ITM2C, Integral membrane protein 2C in Homo sapiens (entries 1 to 205 of 411)

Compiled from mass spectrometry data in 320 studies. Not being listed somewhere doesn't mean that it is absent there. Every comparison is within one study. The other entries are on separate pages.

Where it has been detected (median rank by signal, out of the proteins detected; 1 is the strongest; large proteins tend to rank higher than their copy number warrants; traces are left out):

hCMEC/D3 cells; rank 420 of 3200 (1 study)
NCI-H660 cells; rank 920 of 9500 (1 study)
lens capsule; rank 250 of 680 (2 studies, 160 to 340)
patient-derived tumoroids; rank 800 of 6600 (1 study)
COR-L24 cells; rank 1000 of 8500 (1 study)
colon goblet cells; rank 1100 of 6800 (1 study)
cardiac organoids; rank 1300 of 6600 (1 study)
Ewing sarcoma cells; rank 1500 of 7300 (1 study)
lentoid bodies; rank 1700 of 8700 (1 study)
bone marrow mesenchymal stem cells; rank 830 of 1700 (1 study)
IMR-90 cells; rank 2000 of 7500 (1 study)
embryonic stem cells; rank 1900 of 7200 (5 studies, 1400 to 4400)
Flp-In 293 cells; rank 2100 of 7700 (1 study)
CaOV3 cells; rank 1700 of 5000 (1 study)
medulla oblongata; rank 1300 of 2900 (1 study)
melanoma cells; rank 2100 of 7400 (1 study)
induced pluripotent stem cells; rank 2200 of 7700 (13 studies, middle half 1900 to 2700)
HFFF2 cells; rank 2200 of 6700 (1 study)
293T cells; rank 1600 of 3200 (1 study)
CD4+ T cells; rank 2500 of 7700 (1 study)
germinal vesicle oocytes; rank 2200 of 6000 (1 study)
naive pluripotent stem cells; rank 1900 of 4300 (1 study)
KM12C cells; rank 2400 of 6800 (1 study)
SK-N-BE(2)-C cells; rank 2000 of 4700 (1 study)
RD cells (Homo sapiens with Enterovirus A71); rank 1600 of 2600 (1 study)
colon organoids; rank 2600 of 7500 (1 study)
iPS cells; rank 2600 of 7100 (2 studies)
WM239A cells; rank 2600 of 7200 (1 study)
NT2-D1 cells; rank 2100 of 4800 (1 study)
differentiated neurons; rank 1800 of 3200 (1 study)
MelJuSo cells; rank 2500 of 6700 (1 study)
iPSC-derived midbrain dopaminergic neurons; rank 2600 of 6800 (2 studies, 2500 to 2600)
MM.1S cells; rank 2500 of 6100 (4 studies, 1600 to 4800)
NB4 cells; rank 2500 of 6000 (1 study)
pancreatic cancer cells; rank 2400 of 5900 (2 studies, 2200 to 2700)
colon mucosa; rank 2200 of 4900 (1 study)
iPSC-derived cardiomyocytes; rank 3000 of 8800 (2 studies, 2700 to 3300)
iPSC-derived neurons; rank 2700 of 6800 (4 studies, 2300 to 4300)
iPSC-derived cardiomyocyte differentiation culture; rank 2100 of 4400 (1 study)
KURAMOCHI cells; rank 2300 of 5100 (1 study)
MKN45 cells; rank 1600 of 2400 (1 study)
HL-60 cells; rank 2100 of 3900 (2 studies, 420 to 3700)
glioblastoma; rank 2700 of 6400 (3 studies, 1400 to 4100)
HMy2.C1R cells; rank 2900 of 7700 (1 study)
transplanted colon organoids; rank 2300 of 4700 (1 study)
KM12SM cells; rank 2700 of 6700 (1 study)
T cells; rank 2200 of 4400 (1 study)
TIG-3 cells; rank 2800 of 6700 (1 study)
induced hepatocytes; rank 2600 of 5900 (1 study)
iPSC-derived endothelial cells; rank 2800 of 6700 (1 study)
MDA-MB-231 cells; rank 2800 of 6400 (9 studies, middle half 1600 to 3600)
SU-DIPGXIII cells; rank 1800 of 2600 (1 study)
OPM-2 cells; rank 3200 of 8100 (1 study)
cortical organoids; rank 2700 of 5400 (2 studies, 2600 to 2700)
pancreatic duct-like organoids; rank 2600 of 5200 (2 studies, 1900 to 3400)
temporal cortex; rank 2500 of 4800 (2 studies, 2100 to 3000)
fibroblasts; rank 3200 of 7600 (1 study)
LM2 cells; rank 3200 of 7400 (1 study)
olfactory bulb; rank 2100 of 3300 (1 study)
HFFF2 cells (Homo sapiens with Human betaherpesvirus 5); rank 3100 of 6800 (1 study)
OV231 cells; rank 3200 of 7200 (1 study)
soleus muscle; rank 2900 of 5800 (1 study)
HPAC cells; rank 3000 of 6100 (1 study)
iPSC-derived cardiac cells; rank 3200 of 6800 (1 study)
cancer cell lines; rank 3200 of 6900 (2 studies, 2100 to 4400)
451Lu cells; rank 2400 of 4000 (1 study)
PC-3 cells; rank 3400 of 7500 (4 studies, 1500 to 4600)
cerebral cortex; rank 3100 of 6200 (2 studies, 3000 to 3100)
colorectal tumor; rank 3900 of 10000 (1 study)
MV4-11 cells; rank 3300 of 7000 (4 studies, 590 to 4900)
trophectoderm-like cells; rank 3600 of 8600 (1 study)
LX-2 cells; rank 3400 of 7300 (2 studies, 2500 to 4200)
dermal fibroblasts; rank 3000 of 5900 (3 studies, 2400 to 3500)
foreskin fibroblasts; rank 3400 of 7200 (1 study)
substantia nigra; rank 2800 of 5000 (2 studies, 2100 to 3500)
KM12 cells; rank 3300 of 6700 (1 study)
diffuse intrinsic pontine glioma cells; rank 2300 of 3300 (1 study)
pheochromocytoma cells; rank 2400 of 3600 (1 study)
prefrontal cortex; rank 3700 of 8500 (1 study)
white matter; rank 3300 of 6900 (1 study)
cerebral organoids; rank 3300 of 6500 (2 studies, 2300 to 4300)
iPSC-derived cortical neurons; rank 3000 of 5500 (2 studies, 2000 to 4000)
HFF-1 cells; rank 3300 of 6500 (2 studies, 2800 to 3800)
brain; rank 3100 of 5700 (2 studies, 2900 to 3300)
SU.86.86 cells; rank 3700 of 7900 (1 study)
high-grade glioma; rank 2800 of 4600 (1 study)
BE(2)-C cells; rank 3600 of 7400 (1 study)
BT-549 cells; rank 3600 of 7200 (2 studies, 3400 to 3800)
kidney organoids; rank 2700 of 4200 (1 study)
dentate gyrus; rank 2900 of 4900 (1 study)
HMC3 cells; rank 3800 of 8100 (2 studies, 3300 to 4300)
U2OS cells; rank 3900 of 8300 (2 studies, 2000 to 5700)
stem cell-derived cerebral organoids; rank 3200 of 5600 (1 study)
LPS141 cells; rank 3500 of 6600 (1 study)
143B cells; rank 2900 of 4500 (1 study)
A549-ACE2 cells; rank 3300 of 5700 (1 study)
HEK293 cells; rank 3700 of 7200 (9 studies, middle half 1500 to 4200)
A2780 cells; rank 3800 of 7600 (2 studies, 3100 to 4500)
PEO1 cells; rank 3500 of 6300 (1 study)
iPSC-derived astrocytes; rank 3600 of 6800 (4 studies, 2800 to 4300)
embryoid bodies; rank 3800 of 7200 (1 study)
pancreatic stellate cells; rank 2900 of 4200 (1 study)
KM12L4a cells; rank 3300 of 5600 (1 study)
THP-1 cells; rank 3500 of 6000 (1 study)
SK-N-BE(2) cells; rank 3700 of 6800 (2 studies, 3600 to 3800)
SW620 cells; rank 3700 of 6800 (1 study)
colon; rank 3100 of 4800 (3 studies, 2600 to 4200)
proximal tubular epithelial cells; rank 3600 of 6400 (1 study)
GAMG cells; rank 3800 of 6600 (1 study)
hepatic stellate cells; rank 3700 of 6400 (1 study)
SW1463 cells; rank 4300 of 8600 (1 study)
TT cells; rank 4200 of 8100 (1 study)
KYSE-270 cells; rank 4200 of 8300 (1 study)
OVCAR-3 cells; rank 4400 of 8700 (2 studies, 3100 to 5600)
induced neurons; rank 4100 of 7600 (3 studies, 2400 to 4600)
neural stem cells; rank 4300 of 8400 (2 studies, 3700 to 5000)
A673 cells; rank 3800 of 6300 (1 study)
HepG2 cells; rank 4100 of 7400 (12 studies, middle half 3200 to 4200)
DLD-1 cells; rank 4500 of 8900 (3 studies, 4000 to 5100)
hESC-derived organoids; rank 4000 of 7200 (1 study)
anterior lens capsule; rank 3500 of 5500 (1 study)
HFFF-TERT fibroblasts (Homo sapiens with Human betaherpesvirus 5); rank 3800 of 6200 (1 study)
Huh7 cells; rank 4300 of 7800 (6 studies, 1700 to 4800)
PLB-985 cells; rank 3800 of 5900 (1 study)
Flp-In T-REx 293 cells; rank 4500 of 8300 (1 study)
iPSC-derived astrocytes (Homo sapiens with JC polyomavirus); rank 4300 of 7600 (1 study)
NCI-H929 cells; rank 4500 of 8500 (1 study)
HAP1 cells; rank 4300 of 7600 (5 studies, 1800 to 4700)
LNCaP cells; rank 4700 of 8800 (1 study)
LGG275 astrocytoma cells; rank 3700 of 5300 (1 study)
valve interstitial cells; rank 4400 of 7600 (1 study)
CA1 region of hippocampus; rank 3700 of 5300 (1 study)
A549-ACE2 cells (Homo sapiens with Severe acute respiratory syndrome-related coronavirus); rank 3800 of 5700 (1 study)
cancer-associated fibroblasts; rank 4100 of 6400 (1 study)
HEL cells; rank 3800 of 5500 (1 study)
intestinal organoid monolayers (Homo sapiens with microbial community); rank 4100 of 6300 (1 study)
astrocytes (Homo sapiens with Human immunodeficiency virus 1 with Severe acute respiratory syndrome coronavirus 2); rank 3800 of 5600 (1 study)
JJN-3 cells; rank 4700 of 8400 (1 study)
LP-1 cells; rank 4700 of 8100 (1 study)
SaOS-2 cells; rank 4300 of 7000 (1 study)
T-REx-293 cells; rank 4900 of 8900 (1 study)
iPSC-derived midbrain progenitor cells; rank 4300 of 6700 (1 study)
HT-29 cells; rank 5000 of 9100 (3 studies, 4700 to 5200)
jejunal enteroids; rank 4300 of 6700 (1 study)
MIA PaCa-2 cells; rank 4300 of 6800 (3 studies, 4200 to 4500)
articular chondrocytes; rank 4500 of 7200 (1 study)
SK-MEL-2 cells; rank 4800 of 8000 (1 study)
MRC-5 cells; rank 4100 of 5900 (1 study)
HCT116 cells; rank 4900 of 8300 (3 studies, 3400 to 6800)
prostate cancer cells; rank 5300 of 9600 (1 study)
SNU-C5 cells (Homo sapiens with Escherichia coli); rank 5100 of 9100 (1 study)
SNU-C5 cells; rank 4800 of 8000 (1 study)
SH-SY5Y cells; rank 5100 of 8900 (6 studies, 2400 to 6100)
K029A cells; rank 4300 of 6300 (1 study)
SK-MEL-28 cells; rank 5600 of 11000 (1 study)
choroid plexus organoids; rank 4300 of 6300 (1 study)
cholangiocytes; rank 4700 of 7500 (1 study)
MFM223 and MDA-MB-231 cells; rank 4600 of 6900 (1 study)
kidney; rank 4400 of 6400 (1 study)
D283 Med cells; rank 5400 of 9600 (1 study)
retinal pigment epithelium; rank 4700 of 7100 (1 study)
1321N1 cells; rank 5900 of 11000 (1 study)
iPSC-derived neural cells; rank 5200 of 8300 (1 study)
NCI-H2030 cells; rank 5200 of 7900 (1 study)
QBI-293 cells; rank 4900 of 7000 (1 study)
BLM cells; rank 5200 of 7700 (1 study)
kidney tubular epithelial cells; rank 5700 of 9200 (1 study)
ARPE-19 cells; rank 5400 of 8300 (1 study)
K562 cells; rank 5400 of 8100 (1 study)
iPSC-derived dopaminergic neurons; rank 5700 of 8800 (1 study)
cultured cancer cells; rank 5600 of 8300 (1 study)
BT-20 cells; rank 5500 of 8100 (1 study)
NALM-6 cells; rank 5500 of 8100 (1 study)
SK-MEL-147 cells; rank 5500 of 8000 (1 study)
HEK293T cells; rank 5600 of 8300 (4 studies, 2600 to 6600)
iPSC-derived macrophages; rank 5900 of 9100 (1 study)
SW480 cells; rank 5800 of 8500 (1 study)
A549 cells; rank 5900 of 8600 (4 studies, 4800 to 6400)
HT-1080 cells; rank 6100 of 8900 (1 study)
lung; rank 6100 of 8800 (1 study)

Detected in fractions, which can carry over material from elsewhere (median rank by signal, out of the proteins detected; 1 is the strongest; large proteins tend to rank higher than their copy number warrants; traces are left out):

SK-N-BE(2)-C cells, plasma membrane; rank 200 of 4900 (1 study)
MRC-5 cells, membranes; rank 180 of 2800 (1 study)
NB-EBC1 cells, plasma membrane; rank 360 of 5000 (1 study)
myoblasts, membranes; rank 310 of 3000 (1 study)
neuroblastoma xenograft, plasma membrane; rank 540 of 4400 (1 study)
SK-N-AS cells, plasma membrane; rank 650 of 4400 (1 study)
A549 cells, early endosomes (Homo sapiens with Influenza A virus); rank 850 of 7400 (1 study)
IMR-90 cells, insoluble fraction; rank 860 of 7300 (1 study)
SH-SY5Y cells, plasma membrane; rank 760 of 4600 (1 study)
OMM2.5 cells, extracellular vesicles; rank 470 of 1600 (1 study)
NLF cells, plasma membrane; rank 790 of 4300 (1 study)
HEK293T cells, lysosomes; rank 650 of 2700 (1 study)
vascular smooth muscle cells, extracellular vesicles; rank 840 of 3900 (1 study)
iPSC-derived astrocytes, extracellular vesicles; rank 780 of 2700 (1 study)
A549 cells, late endosomes (Homo sapiens with Influenza A virus); rank 1400 of 7200 (1 study)
rhabdomyosarcoma cells, membranes; rank 940 of 3300 (1 study)
NGP cells, plasma membrane; rank 1200 of 5500 (1 study)
NBL-S cells, plasma membrane; rank 1300 of 4800 (1 study)
retina, RIPA buffer extract; rank 1300 of 4600 (1 study)
retina, lysis buffer extract; rank 1300 of 4400 (1 study)
spinal cord, synaptoneurosomes; rank 1500 of 5500 (1 study)

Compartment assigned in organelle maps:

Golgi apparatus, including endosome and lysosome; HCC827 cells, MCF7 cells, NCI-H322 cells, U251 cells
plasma membrane; SGBS preadipocytes, iNeurons
endoplasmic reticulum (UniProt gives lysosome and cell membrane); A549 cells

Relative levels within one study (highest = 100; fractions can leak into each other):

HCC1569 cells 100, BT-549 cells 37, HCC1954 cells 21, HCC1937 cells 16, down to HCC1187 cells 13